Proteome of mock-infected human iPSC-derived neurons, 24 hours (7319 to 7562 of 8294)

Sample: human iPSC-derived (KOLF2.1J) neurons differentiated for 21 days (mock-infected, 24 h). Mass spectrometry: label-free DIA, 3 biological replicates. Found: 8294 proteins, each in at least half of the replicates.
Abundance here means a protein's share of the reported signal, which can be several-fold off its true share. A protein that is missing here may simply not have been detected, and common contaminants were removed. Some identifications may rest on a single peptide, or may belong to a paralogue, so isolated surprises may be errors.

7319. C1orf50 – Uncharacterized protein C1orf50; 2.1 ppm
7320. HLA-C – HLA class I histocompatibility antigen, C alpha chain; 2.1 ppm
7321. SCARB1 – Scavenger receptor class B member 1; 2.1 ppm
7322. DYNC2I1 – Cytoplasmic dynein 2 intermediate chain 1; 2.1 ppm
7323. DNAL1 – Dynein axonemal light chain 1; 2.1 ppm
7324. ZBTB7C – Zinc finger and BTB domain-containing protein 7C; 2.1 ppm
7325. SFT2D3 – Vesicle transport protein SFT2C; 2.1 ppm
7326. POLA1 – DNA polymerase alpha catalytic subunit; 2.1 ppm
7327. TSTD2 – Thiosulfate sulfurtransferase/rhodanese-like domain-containing protein 2; 2.1 ppm
7328. LMCD1 – LIM and cysteine-rich domains protein 1; 2.1 ppm
7329. LIFR – Leukemia inhibitory factor receptor; 2.1 ppm
7330. MTF2 – Metal-response element-binding transcription factor 2; 2.1 ppm
7331. ALKBH8 – tRNA (carboxymethyluridine(34)-5-O)-methyltransferase ALKBH8; 2.1 ppm
7332. ANKH – Mineralization regulator ANKH; 2.1 ppm
7333. CDK5RAP1 – Mitochondrial tRNA methylthiotransferase CDK5RAP1; 2.1 ppm
7334. NSUN3 – tRNA (cytosine(34)-C(5))-methyltransferase, mitochondrial; 2.1 ppm
7335. ZNF236 – Zinc finger protein 236; 2.1 ppm
7336. BSDC1 – BSD domain-containing protein 1; 2.1 ppm
7337. JPH3 – Junctophilin-3; 2.1 ppm
7338. POLR1H – DNA-directed RNA polymerase I subunit RPA12; 2.1 ppm
7339. APH1B – Gamma-secretase subunit APH-1B; 2.1 ppm
7340. FARP2 – FERM, ARHGEF and pleckstrin domain-containing protein 2; 2.1 ppm
7341. KAT5 – Histone acetyltransferase KAT5; 2.1 ppm
7342. TENM1 – Teneurin-1; 2.1 ppm
7343. STARD3 – StAR-related lipid transfer protein 3; 2.1 ppm
7344. ABCA2 – ATP-binding cassette sub-family A member 2; 2.1 ppm
7345. SKP2 – S-phase kinase-associated protein 2; 2.1 ppm
7346. PLEKHG3 – Pleckstrin homology domain-containing family G member 3; 2.1 ppm
7347. KCNQ3 – Potassium voltage-gated channel subfamily KQT member 3; 2.1 ppm
7348. CYB561D2 – Transmembrane reductase CYB561D2; 2.1 ppm
7349. LMTK2 – Serine/threonine-protein kinase LMTK2; 2.1 ppm
7350. STK11IP – Serine/threonine-protein kinase 11-interacting protein; 2.1 ppm
7351. PSME3IP1 – PSME3-interacting protein; 2.1 ppm
7352. TMCC3 – Transmembrane and coiled-coil domain protein 3; 2.1 ppm
7353. PDP2 – [Pyruvate dehydrogenase [acetyl-transferring]]-phosphatase 2, mitochondrial; 2.1 ppm
7354. SLC35A3 – UDP-N-acetylglucosamine transporter; 2.1 ppm
7355. SLC4A2 – Anion exchange protein 2; 2.1 ppm
7356. KCNJ11 – ATP-sensitive inward rectifier potassium channel 11; 2.1 ppm
7357. ARHGEF6 – Rho guanine nucleotide exchange factor 6; 2.1 ppm
7358. ADRA2A – Alpha-2A adrenergic receptor; 2.1 ppm
7359. SLITRK3 – SLIT and NTRK-like protein 3; 2.1 ppm
7360. APPBP2 – Amyloid protein-binding protein 2; 2.1 ppm
7361. BRWD1 – Bromodomain and WD repeat-containing protein 1; 2.1 ppm
7362. SLC35G2 – Solute carrier family 35 member G2; 2.1 ppm
7363. LRATD2 – Protein LRATD2; 2.1 ppm
7364. TMUB2 – Transmembrane and ubiquitin-like domain-containing protein 2; 2.1 ppm
7365. CEP131 – Centrosomal protein of 131 kDa; 2.1 ppm
7366. USP42 – Ubiquitin carboxyl-terminal hydrolase 42; 2.1 ppm
7367. TMEM168 – Transmembrane protein 168; 2.1 ppm
7368. MFSD1 – Lysosomal dipeptide transporter MFSD1; 2.1 ppm
7369. YIPF1 – Protein YIPF1; 2.1 ppm
7370. WRN – Bifunctional 3'-5' exonuclease/ATP-dependent helicase WRN; 2.1 ppm
7371. TK1 – Thymidine kinase, cytosolic; 2.1 ppm
7372. PRKN – E3 ubiquitin-protein ligase parkin; 2.1 ppm
7373. PASK – PAS domain-containing serine/threonine-protein kinase; 2.1 ppm
7374. SLC31A1 – High affinity copper uptake protein 1; 2.1 ppm
7375. CEP44 – Centrosomal protein of 44 kDa; 2.1 ppm
7376. TTC8 – Tetratricopeptide repeat protein 8; 2.1 ppm
7377. STEEP1 – STING ER exit protein; 2.1 ppm
7378. NEK4 – Serine/threonine-protein kinase Nek4; 2 ppm
7379. CACTIN – Splicing factor Cactin; 2 ppm
7380. GPRC5C – G-protein coupled receptor family C group 5 member C; 2 ppm
7381. PYGO2 – Pygopus homolog 2; 2 ppm
7382. HIVEP1 – Zinc finger protein 40; 2 ppm
7383. FASTKD3 – FAST kinase domain-containing protein 3, mitochondrial; 2 ppm
7384. HERC3 – Probable E3 ubiquitin-protein ligase HERC3; 2 ppm
7385. ANKRD16 – Ankyrin repeat domain-containing protein 16; 2 ppm
7386. AGBL5 – Cytosolic carboxypeptidase-like protein 5; 2 ppm
7387. CHRM2 – Muscarinic acetylcholine receptor M2; 2 ppm
7388. ARHGAP26 – Rho GTPase-activating protein 26; 2 ppm
7389. IKBKB – Inhibitor of nuclear factor kappa-B kinase subunit beta; 2 ppm
7390. GPR180 – Integral membrane protein GPR180; 2 ppm
7391. TP53 – Cellular tumor antigen p53; 2 ppm
7392. LENG1 – Leukocyte receptor cluster member 1; 2 ppm
7393. KLF12 – Krueppel-like factor 12; 2 ppm
7394. KIAA1671 – Uncharacterized protein KIAA1671; 2 ppm
7395. ADNP2 – Activity-dependent neuroprotector homeobox protein 2; 2 ppm
7396. LRRN1 – Leucine-rich repeat neuronal protein 1; 2 ppm
7397. ELMOD1 – ELMO domain-containing protein 1; 2 ppm
7398. ADAM17 – Disintegrin and metalloproteinase domain-containing protein 17; 2 ppm
7399. TUBGCP6 – Gamma-tubulin complex component 6; 2 ppm
7400. IFI16 – Gamma-interferon-inducible protein 16; 2 ppm
7401. CIT – Citron Rho-interacting kinase; 2 ppm
7402. ABHD17A – Alpha/beta hydrolase domain-containing protein 17A; 2 ppm
7403. FIZ1 – Flt3-interacting zinc finger protein 1; 2 ppm
7404. CCNT2 – Cyclin-T2; 2 ppm
7405. RRN3 – RNA polymerase I-specific transcription initiation factor RRN3; 2 ppm
7406. FGGY – FGGY carbohydrate kinase domain-containing protein; 2 ppm
7407. ZNF384 – Zinc finger protein 384; 2 ppm
7408. LMO4 – LIM domain transcription factor LMO4; 2 ppm
7409. ATF7/ATF2 – Cyclic AMP-dependent transcription factor ATF-7; 2 ppm
7410. LRIF1 – Ligand-dependent nuclear receptor-interacting factor 1; 2 ppm
7411. EMB – Embigin; 2 ppm
7412. ZC3H8 – Zinc finger CCCH domain-containing protein 8; 2 ppm
7413. DOCK5 – Dedicator of cytokinesis protein 5; 2 ppm
7414. TMEM260 – Protein O-mannosyl-transferase TMEM260; 2 ppm
7415. BAIAP3 – BAI1-associated protein 3; 2 ppm
7416. ANXA4 – Annexin A4; 2 ppm
7417. PLCD3 – 1-phosphatidylinositol 4,5-bisphosphate phosphodiesterase delta-3; 2 ppm
7418. TMEM62 – Transmembrane protein 62; 2 ppm
7419. GALNT7 – N-acetylgalactosaminyltransferase 7; 2 ppm
7420. SH3D19 – SH3 domain-containing protein 19; 2 ppm
7421. AKAP11 – A-kinase anchor protein 11; 2 ppm
7422. KCNT2 – Potassium channel subfamily T member 2; 2 ppm
7423. MANBAL – Protein MANBAL; 2 ppm
7424. GIGYF1 – GRB10-interacting GYF protein 1; 2 ppm
7425. PLPPR5 – Phospholipid phosphatase-related protein type 5; 2 ppm
7426. HSF1 – Heat shock factor protein 1; 2 ppm
7427. R3HDM4 – R3H domain-containing protein 4; 2 ppm
7428. KLHL5/KLHL1/KLHL4 – Kelch-like protein 5; 2 ppm
7429. DPPA4 – Developmental pluripotency-associated protein 4; 1.9 ppm
7430. NSMAF – Protein FAN; 1.9 ppm
7431. ZBED5 – Zinc finger BED domain-containing protein 5; 1.9 ppm
7432. COMMD6 – COMM domain-containing protein 6; 1.9 ppm
7433. MMADHC – Cobalamin trafficking protein CblD; 1.9 ppm
7434. SKIDA1 – SKI/DACH domain-containing protein 1; 1.9 ppm
7435. AATK – Serine/threonine-protein kinase LMTK1; 1.9 ppm
7436. TNC – Tenascin; 1.9 ppm
7437. KIF11 – Kinesin-like protein KIF11; 1.9 ppm
7438. HIRIP3 – HIRA-interacting protein 3; 1.9 ppm
7439. RNASEH2B – Ribonuclease H2 subunit B; 1.9 ppm
7440. RUNX1T1/CBFA2T2 – Protein CBFA2T1; 1.9 ppm
7441. DUSP11 – RNA/RNP complex-1-interacting phosphatase; 1.9 ppm
7442. YJU2B – Probable splicing factor YJU2B; 1.9 ppm
7443. STRADB – STE20-related kinase adapter protein beta; 1.9 ppm
7444. MTRF1 – Peptide chain release factor 1, mitochondrial; 1.9 ppm
7445. SRXN1 – Sulfiredoxin-1; 1.9 ppm
7446. PCDHA9 – Protocadherin alpha-9; 1.9 ppm
7447. TTC17 – Tetratricopeptide repeat protein 17; 1.9 ppm
7448. CKS2 – Cyclin-dependent kinases regulatory subunit 2; 1.9 ppm
7449. GTF2IRD1 – General transcription factor II-I repeat domain-containing protein 1; 1.9 ppm
7450. DLC1 – Rho GTPase-activating protein 7; 1.9 ppm
7451. CALCOCO1 – Calcium-binding and coiled-coil domain-containing protein 1; 1.9 ppm
7452. DOK4 – Docking protein 4; 1.9 ppm
7453. DRGX – Dorsal root ganglia homeobox protein; 1.9 ppm
7454. PHLDA3 – Pleckstrin homology-like domain family A member 3; 1.9 ppm
7455. GOLM1 – Golgi membrane protein 1; 1.9 ppm
7456. TMEM161A – Transmembrane protein 161A; 1.9 ppm
7457. STAT6 – Signal transducer and activator of transcription 6; 1.9 ppm
7458. HMGXB4 – HMG domain-containing protein 4; 1.9 ppm
7459. KNOP1 – Lysine-rich nucleolar protein 1; 1.9 ppm
7460. TSPAN15 – Tetraspanin-15; 1.9 ppm
7461. CASKIN2 – Caskin-2; 1.9 ppm
7462. ERI1 – 3'-5' exoribonuclease 1; 1.9 ppm
7463. MED15 – Mediator of RNA polymerase II transcription subunit 15; 1.9 ppm
7464. DIPK1A – Divergent protein kinase domain 1A; 1.9 ppm
7465. LGI4 – Leucine-rich repeat LGI family member 4; 1.9 ppm
7466. LAPTM4B – Lysosomal-associated transmembrane protein 4B; 1.9 ppm
7467. DUSP19 – Dual specificity protein phosphatase 19; 1.9 ppm
7468. SMYD4 – Protein-lysine N-methyltransferase SMYD4; 1.9 ppm
7469. DDA1 – DET1- and DDB1-associated protein 1; 1.9 ppm
7470. NKAIN3 – Sodium/potassium-transporting ATPase subunit beta-1-interacting protein 3; 1.9 ppm
7471. MAVS – Mitochondrial antiviral-signaling protein; 1.9 ppm
7472. GINS4 – DNA replication complex GINS protein SLD5; 1.9 ppm
7473. OGG1 – N-glycosylase/DNA lyase; 1.9 ppm
7474. CDK18 – Cyclin-dependent kinase 18; 1.9 ppm
7475. XYLT2 – Xylosyltransferase 2; 1.9 ppm
7476. C6orf47 – Uncharacterized protein C6orf47; 1.9 ppm
7477. TSPAN5 – Tetraspanin-5; 1.9 ppm
7478. IFT57 – Intraflagellar transport protein 57 homolog; 1.9 ppm
7479. MED4 – Mediator of RNA polymerase II transcription subunit 4; 1.9 ppm
7480. RWDD2A – RWD domain-containing protein 2A; 1.9 ppm
7481. CFAP418 – Cilia- and flagella-associated protein 418; 1.9 ppm
7482. TNFRSF1A – Tumor necrosis factor receptor superfamily member 1A; 1.9 ppm
7483. TIMM10B – Mitochondrial import inner membrane translocase subunit Tim10 B; 1.9 ppm
7484. SLC45A1 – Proton-associated sugar transporter A; 1.9 ppm
7485. PYROXD1 – Pyridine nucleotide-disulfide oxidoreductase domain-containing protein 1; 1.8 ppm
7486. SZT2 – KICSTOR complex protein SZT2; 1.8 ppm
7487. SPDL1 – Protein Spindly; 1.8 ppm
7488. CEP76 – Centrosomal protein of 76 kDa; 1.8 ppm
7489. RIPK1 – Receptor-interacting serine/threonine-protein kinase 1; 1.8 ppm
7490. KMT2C – Histone-lysine N-methyltransferase 2C; 1.8 ppm
7491. ABCG4 – ATP-binding cassette sub-family G member 4; 1.8 ppm
7492. GALM – Galactose mutarotase; 1.8 ppm
7493. ZNF574 – Zinc finger protein 574; 1.8 ppm
7494. EPB41L4B – Band 4.1-like protein 4B; 1.8 ppm
7495. ZNF770 – Zinc finger protein 770; 1.8 ppm
7496. LPL – Lipoprotein lipase; 1.8 ppm
7497. BRF2 – Transcription factor IIIB 50 kDa subunit; 1.8 ppm
7498. PDCD7 – Programmed cell death protein 7; 1.8 ppm
7499. ZFP37 – Zinc finger protein 37 homolog; 1.8 ppm
7500. TUT1 – Speckle targeted PIP5K1A-regulated poly(A) polymerase; 1.8 ppm
7501. NCAPD3 – Condensin-2 complex subunit D3; 1.8 ppm
7502. KIAA1958 – Uncharacterized protein KIAA1958; 1.8 ppm
7503. RBM23 – Probable RNA-binding protein 23; 1.8 ppm
7504. KCNIP4 – Kv channel-interacting protein 4; 1.8 ppm
7505. MFSD9 – Major facilitator superfamily domain-containing protein 9; 1.8 ppm
7506. KIF18A – Kinesin-like protein KIF18A; 1.8 ppm
7507. TAF1C – TATA box-binding protein-associated factor RNA polymerase I subunit C; 1.8 ppm
7508. FOXRED2 – FAD-dependent oxidoreductase domain-containing protein 2; 1.8 ppm
7509. FOXO3 – Forkhead box protein O3; 1.8 ppm
7510. NDFIP2 – NEDD4 family-interacting protein 2; 1.8 ppm
7511. TTC39A – Tetratricopeptide repeat protein 39A; 1.8 ppm
7512. GRM4 – Metabotropic glutamate receptor 4; 1.8 ppm
7513. ZFAND5 – AN1-type zinc finger protein 5; 1.8 ppm
7514. LDLRAD3 – Low-density lipoprotein receptor class A domain-containing protein 3; 1.8 ppm
7515. GTPBP8 – GTP-binding protein 8; 1.8 ppm
7516. SPTB – Spectrin beta chain, erythrocytic; 1.8 ppm
7517. GEMIN2 – Gem-associated protein 2; 1.8 ppm
7518. MED13 – Mediator of RNA polymerase II transcription subunit 13; 1.8 ppm
7519. PCDHGA10 – Protocadherin gamma-A10; 1.8 ppm
7520. MARCHF9 – E3 ubiquitin-protein ligase MARCHF9; 1.8 ppm
7521. MED13L – Mediator of RNA polymerase II transcription subunit 13-like; 1.8 ppm
7522. USP54 – Ubiquitin carboxyl-terminal hydrolase 54; 1.8 ppm
7523. LIN7B – Protein lin-7 homolog B; 1.7 ppm
7524. TBC1D3I/TBC1D3K/TBC1D3F/… – TBC1 domain family member 3I; 1.7 ppm
7525. ZNF141/ZNF256/ZNF773/… – Zinc finger protein 141; 1.7 ppm
7526. NPRL2 – GATOR1 complex protein NPRL2; 1.7 ppm
7527. ZNF189 – Zinc finger protein 189; 1.7 ppm
7528. REEP3 – Receptor expression-enhancing protein 3; 1.7 ppm
7529. CHST12 – Carbohydrate sulfotransferase 12; 1.7 ppm
7530. NTAN1 – Protein N-terminal asparagine amidohydrolase; 1.7 ppm
7531. WDR24 – GATOR2 complex protein WDR24; 1.7 ppm
7532. ALG14 – UDP-N-acetylglucosamine transferase subunit ALG14; 1.7 ppm
7533. MARF1 – Meiosis regulator and mRNA stability factor 1; 1.7 ppm
7534. CDK11A – Cyclin-dependent kinase 11A; 1.7 ppm
7535. BRINP2 – BMP/retinoic acid-inducible neural-specific protein 2; 1.7 ppm
7536. TIMELESS – Protein timeless homolog; 1.7 ppm
7537. PCOLCE2 – Procollagen C-endopeptidase enhancer 2; 1.7 ppm
7538. POLA2 – DNA polymerase alpha subunit B; 1.7 ppm
7539. ARMCX4 – Armadillo repeat-containing X-linked protein 4; 1.7 ppm
7540. ERCC8 – DNA excision repair protein ERCC-8; 1.7 ppm
7541. USP6NL – USP6 N-terminal-like protein; 1.7 ppm
7542. DUSP10 – Dual specificity protein phosphatase 10; 1.7 ppm
7543. MYL9 – Myosin regulatory light polypeptide 9; 1.7 ppm
7544. QSOX1 – Sulfhydryl oxidase 1; 1.7 ppm
7545. ZSWIM5 – Zinc finger SWIM domain-containing protein 5; 1.7 ppm
7546. SP3 – Transcription factor Sp3; 1.7 ppm
7547. TOP3A – DNA topoisomerase 3-alpha; 1.7 ppm
7548. TADA1 – Transcriptional adapter 1; 1.7 ppm
7549. PDZK1 – Na(+)/H(+) exchange regulatory cofactor NHE-RF3; 1.7 ppm
7550. SALL1 – Sal-like protein 1; 1.7 ppm
7551. CRELD2 – Protein disulfide isomerase CRELD2; 1.7 ppm
7552. KIF4A – Chromosome-associated kinesin KIF4A; 1.7 ppm
7553. CMTM4 – CKLF-like MARVEL transmembrane domain-containing protein 4; 1.7 ppm
7554. SEMA5B – Semaphorin-5B; 1.7 ppm
7555. TPK1 – Thiamine pyrophosphokinase 1; 1.7 ppm
7556. CMTR2 – Cap-specific mRNA (nucleoside-2'-O-)-methyltransferase 2; 1.7 ppm
7557. TRIM11 – E3 ubiquitin-protein ligase TRIM11; 1.7 ppm
7558. KLHL36 – Kelch-like protein 36; 1.7 ppm
7559. COQ7 – NADPH-dependent 3-demethoxyubiquinone 3-hydroxylase, mitochondrial; 1.7 ppm
7560. GRN – Progranulin; 1.7 ppm
7561. ARV1 – Protein ARV1; 1.7 ppm
7562. IRS2 – Insulin receptor substrate 2; 1.7 ppm